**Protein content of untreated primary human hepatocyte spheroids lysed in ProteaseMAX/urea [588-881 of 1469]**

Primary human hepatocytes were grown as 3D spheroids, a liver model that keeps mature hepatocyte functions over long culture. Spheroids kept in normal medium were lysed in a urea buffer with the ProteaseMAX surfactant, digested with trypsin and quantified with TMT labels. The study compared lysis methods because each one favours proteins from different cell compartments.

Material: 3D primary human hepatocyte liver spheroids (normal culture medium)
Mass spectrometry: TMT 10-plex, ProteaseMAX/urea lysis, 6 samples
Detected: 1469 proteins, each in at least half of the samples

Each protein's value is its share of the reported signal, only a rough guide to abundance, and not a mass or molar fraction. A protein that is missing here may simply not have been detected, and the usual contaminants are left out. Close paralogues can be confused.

gene,accession,share (%),found_in
RPL38,P63173,0.038,6/6
HINT2,Q9BX68,0.038,6/6
ATP5IF1,Q9UII2,0.038,6/6
RAN,P62826,0.037,6/6
PTBP1,P26599,0.037,6/6
MPC1,Q9Y5U8,0.037,6/6
DHRS1,Q96LJ7,0.037,6/6
PXMP2,Q9NR77,0.037,6/6
RAD23B,P54727,0.037,6/6
PHGDH,O43175,0.037,6/6
SSR4,P51571,0.037,6/6
PSME1,Q06323,0.037,6/6
CHCHD3,Q9NX63,0.037,6/6
ATP5F1EP2,Q5VTU8,0.036,6/6
WDR1,O75083,0.036,6/6
RPL32,P62910,0.036,6/6
PSMD3,O43242,0.036,6/6
DNAJA1,P31689,0.036,6/6
ACTA1,P68133,0.036,6/6
MATR3,P43243,0.036,6/6
RNH1,P13489,0.035,6/6
RPL23A,P62750,0.035,6/6
SSBP1,Q04837,0.035,6/6
SLC25A11,Q02978,0.035,6/6
NDUFS7,O75251,0.035,6/6
RAB8A,P61006,0.035,6/6
HSD17B2,P37059,0.035,6/6
CTSZ,Q9UBR2,0.035,6/6
CSTB,P04080,0.035,6/6
SCARB1,Q8WTV0,0.035,6/6
ARL6IP5,O75915,0.035,6/6
CTSA,P10619,0.035,6/6
RPL18,Q07020,0.035,6/6
PDLIM5,Q96HC4,0.035,6/6
DBI,P07108,0.035,6/6
GGCX,P38435,0.035,6/6
PRXL2A,Q9BRX8,0.034,6/6
PSMD2,Q13200,0.034,6/6
NONO,Q15233,0.034,6/6
ILVBL,A1L0T0,0.034,6/6
RAB6A,P20340,0.034,6/6
CYP51A1,Q16850,0.034,6/6
RPL18A,Q02543,0.034,6/6
DPP4,P27487,0.034,6/6
S100A11,P31949,0.034,6/6
TMED7,Q9Y3B3,0.033,6/6
RPS17,P08708,0.033,6/6
RAB2A,P61019,0.033,6/6
A1CF,Q9NQ94,0.033,6/6
PSMA6,P60900,0.033,6/6
TMCO1,Q9UM00,0.033,6/6
TMED2,Q15363,0.033,6/6
FKBP11,Q9NYL4,0.033,6/6
CDC42,P60953,0.033,6/6
SYNCRIP,O60506,0.033,6/6
CISD1,Q9NZ45,0.032,6/6
OGDH,Q02218,0.032,6/6
GNB1,P62873,0.032,6/6
FECH,P22830,0.032,6/6
FBL,P22087,0.032,6/6
HNRNPH1,P31943,0.032,6/6
PSMC3,P17980,0.032,6/6
NDUFB4,O95168,0.032,6/6
CLIC1,O00299,0.032,6/6
PSMA7,O14818,0.032,6/6
RPS10,P46783,0.031,6/6
ATP5MK,Q96IX5,0.031,6/6
ACSF2,Q96CM8,0.031,6/6
HAO2,Q9NYQ3,0.031,6/6
SLC39A14,Q15043,0.031,6/6
HTRA1,Q92743,0.031,6/6
ACSS2,Q9NR19,0.031,6/6
DPYS,Q14117,0.031,6/6
SPR,P35270,0.031,6/6
ST13,P50502,0.031,3/6
GATD3B,A0A0B4J2D5,0.031,6/6
AKR1C3,P42330,0.031,6/6
PSMC5,P62195,0.031,6/6
RPL35,P42766,0.03,6/6
SLC25A18,Q9H1K4,0.03,6/6
RPL30,P62888,0.03,6/6
CLPTM1,O96005,0.03,6/6
PSMA3,P25788,0.03,6/6
TXNRD2,Q9NNW7,0.03,6/6
NUCB1,Q02818,0.03,6/6
FLOT1,O75955,0.03,6/6
PSMC2,P35998,0.03,6/6
C4B,P0C0L5,0.03,6/6
PSMC1,P62191,0.03,6/6
APOB,P04114,0.029,6/6
CYP4A11,Q02928,0.029,6/6
OCIAD2,Q56VL3,0.029,6/6
RPL14,P50914,0.029,6/6
PPP2R1A,P30153,0.029,6/6
RPL8,P62917,0.029,6/6
H3-7,Q5TEC6,0.029,6/6
HNRNPA3,P51991,0.029,6/6
CISD2,Q8N5K1,0.029,6/6
KMO,O15229,0.029,6/6
RAB10,P61026,0.029,6/6
ARHGDIA,P52565,0.029,6/6
PTGES3,Q15185,0.028,6/6
FDX1,P10109,0.028,6/6
PTMS,P20962,0.028,6/6
RAB5C,P51148,0.028,6/6
HNRNPR,O43390,0.028,6/6
SLC2A2,P11168,0.028,6/6
SLC25A6,P12236,0.028,6/6
GPX1,P07203,0.028,6/6
GRPEL1,Q9HAV7,0.028,6/6
RPS12,P25398,0.028,6/6
APOC3,P02656,0.027,6/6
CRYL1,Q9Y2S2,0.027,6/6
ETHE1,O95571,0.027,6/6
DHX9,Q08211,0.027,6/6
APOC2,P02655,0.027,6/6
QPRT,Q15274,0.027,6/6
ATP5MJ,P56378,0.027,6/6
ATL3,Q6DD88,0.027,6/6
TARS1,P26639,0.027,6/6
GNMT,Q14749,0.026,6/6
IDI1,Q13907,0.026,6/6
NDUFB10,O96000,0.026,6/6
YARS1,P54577,0.026,6/6
SQSTM1,Q13501,0.026,6/6
MAGT1,Q9H0U3,0.026,6/6
TMEM33,P57088,0.026,6/6
ATP5F1D,P30049,0.026,6/6
NDUFV1,P49821,0.026,6/6
GGT1,P19440,0.026,6/6
NDUFA13,Q9P0J0,0.025,6/6
TECR,Q9NZ01,0.025,6/6
FKBP5,Q13451,0.025,6/6
ALDH18A1,P54886,0.025,6/6
GFM1,Q96RP9,0.025,6/6
CTNNB1,P35222,0.025,6/6
GDI2,P50395,0.025,6/6
MVK,Q03426,0.025,6/6
SRPRA,P08240,0.025,6/6
CYP4F11,Q9HBI6,0.025,6/6
DDAH1,O94760,0.025,6/6
UGGT1,Q9NYU2,0.025,6/6
MT-ATP6,P00846,0.025,6/6
RPL26,P61254,0.024,6/6
LACTB2,Q53H82,0.024,6/6
RAB18,Q9NP72,0.024,6/6
VASP,P50552,0.024,6/6
DNM2,P50570,0.024,6/6
MCOLN2,Q8IZK6,0.024,6/6
STAT3,P40763,0.024,6/6
HGD,Q93099,0.024,6/6
ACSM3,Q53FZ2,0.024,6/6
NDUFS2,O75306,0.024,6/6
HDGF,P51858,0.024,6/6
ACOT9,Q9Y305,0.024,6/6
RPL35A,P18077,0.024,6/6
CAPN1,P07384,0.024,6/6
TFG,Q92734,0.024,6/6
SURF4,O15260,0.024,6/6
PKP2,Q99959,0.024,6/6
IDH3A,P50213,0.024,6/6
NDUFB5,O43674,0.024,6/6
MGST3,O14880,0.023,6/6
DARS1,P14868,0.023,6/6
PON2,Q15165,0.023,6/6
TMSB4X,P62328,0.023,6/6
DDX39A,O00148,0.023,3/6
YWHAH,Q04917,0.023,6/6
GARS1,P41250,0.023,6/6
NDUFS8,O00217,0.023,6/6
MTHFS,P49914,0.023,6/6
SNRPB,P14678,0.023,6/6
SEC63,Q9UGP8,0.023,6/6
DHCR7,Q9UBM7,0.023,6/6
C8orf82,Q6P1X6,0.022,6/6
PRPS1,P60891,0.022,6/6
ILF2,Q12905,0.022,6/6
U2AF2,P26368,0.022,6/6
HNRNPH2,P55795,0.022,6/6
ACSL3,O95573,0.022,6/6
ANXA11,P50995,0.022,6/6
REEP6,Q96HR9,0.022,6/6
PRODH2,Q9UF12,0.022,6/6
DNAJA2,O60884,0.022,6/6
DSTN,P60981,0.022,6/6
HM13,Q8TCT9,0.022,6/6
PCBP2,Q15366,0.022,6/6
PSMC6,P62333,0.022,6/6
MMAA,Q8IVH4,0.022,6/6
SRSF1,Q07955,0.022,6/6
LAMP2,P13473,0.022,6/6
OPA1,O60313,0.022,6/6
RPL27,P61353,0.022,6/6
GSN,P06396,0.022,6/6
RPL27A,P46776,0.022,6/6
MT-ATP8,P03928,0.022,6/6
RPS20,P60866,0.022,6/6
OGDHL,Q9ULD0,0.021,6/6
SARS1,P49591,0.021,6/6
PFKL,P17858,0.021,6/6
COPB2,P35606,0.021,6/6
TTR,P02766,0.021,6/6
ST13P4,Q8IZP2,0.021,3/6
MSRA,Q9UJ68,0.021,6/6
PGM3,O95394,0.021,6/6
SRSF3,P84103,0.021,6/6
ACACB,O00763,0.021,6/6
CYP2A6,P11509,0.021,6/6
COX7A2,P14406,0.021,6/6
NCLN,Q969V3,0.021,6/6
RPL22,P35268,0.021,6/6
CA2,P00918,0.021,6/6
RHOC,P08134,0.02,6/6
EZR,P15311,0.02,6/6
HAL,P42357,0.02,6/6
PMPCB,O75439,0.02,6/6
AGPS,O00116,0.02,6/6
NAPRT,Q6XQN6,0.02,6/6
NDUFB9,Q9Y6M9,0.02,6/6
TPT1,P13693,0.02,6/6
ACOX3,O15254,0.02,6/6
PCYT2,Q99447,0.02,6/6
RPS7,P62081,0.02,6/6
HOGA1,Q86XE5,0.02,6/6
RPS21,P63220,0.02,6/6
TBRG4,Q969Z0,0.02,6/6
FDXR,P22570,0.02,6/6
AKR1C4,P17516,0.02,6/6
CP,P00450,0.02,6/6
AKR7A2,O43488,0.02,6/6
HINT1,P49773,0.019,6/6
KHK,P50053,0.019,6/6
TAT,P17735,0.019,6/6
ISOC2,Q96AB3,0.019,6/6
BSG,P35613,0.019,6/6
TMEM120A,Q9BXJ8,0.019,6/6
CLPX,O76031,0.019,6/6
RPL15,P61313,0.019,6/6
RPS24,P62847,0.019,6/6
CLPP,Q16740,0.019,6/6
EIF3A,Q14152,0.019,6/6
CALD1,Q05682,0.019,6/6
QDPR,P09417,0.019,6/6
CRP,P02741,0.019,6/6
TMED5,Q9Y3A6,0.019,6/6
SERPINA3,P01011,0.019,6/6
PSMD12,O00232,0.019,6/6
ACOT13,Q9NPJ3,0.019,6/6
HNRNPF,P52597,0.019,6/6
SEC24C,P53992,0.019,6/6
RPL34,P49207,0.018,6/6
PSMC4,P43686,0.018,6/6
NACA,Q13765,0.018,6/6
DENND2A,Q9ULE3,0.018,6/6
HNRNPL,P14866,0.018,6/6
MAP4,P27816,0.018,6/6
CERS2,Q96G23,0.018,6/6
TYMP,P19971,0.018,6/6
FUBP1,Q96AE4,0.018,6/6
EIF4H,Q15056,0.018,6/6
LAMP1,P11279,0.018,6/6
SEC61B,P60468,0.018,6/6
ORM1,P02763,0.018,6/6
PABPC4,Q13310,0.018,6/6
RPS27L,Q71UM5,0.018,6/6
RHOA,P61586,0.018,3/6
HLA-A,P04439,0.018,6/6
GLYATL1,Q969I3,0.018,6/6
DDX1,Q92499,0.018,6/6
CAPZB,P47756,0.018,6/6
RPS14,P62263,0.018,6/6
UGT2A3,Q6UWM9,0.018,6/6
GLYCTK,Q8IVS8,0.017,6/6
ARF3,P61204,0.017,6/6
NUCB2,P80303,0.017,6/6
CCDC47,Q96A33,0.017,6/6
EPS8L2,Q9H6S3,0.017,6/6
LPGAT1,Q92604,0.017,6/6
SAR1A,Q9NR31,0.017,6/6
MTDH,Q86UE4,0.017,6/6
CNN3,Q15417,0.017,6/6
SET,Q01105,0.017,6/6
DNAJA3,Q96EY1,0.017,6/6
HPR,P00739,0.017,6/6
PMPCA,Q10713,0.017,6/6
C4A,P0C0L4,0.017,3/6
RPS26,P62854,0.017,6/6
HEBP1,Q9NRV9,0.017,6/6
PRKAR2A,P13861,0.017,6/6
TMEM109,Q9BVC6,0.017,6/6
GLRX,P35754,0.017,6/6
CAPZA1,P52907,0.017,6/6
DDT,P30046,0.017,6/6
APOM,O95445,0.017,6/6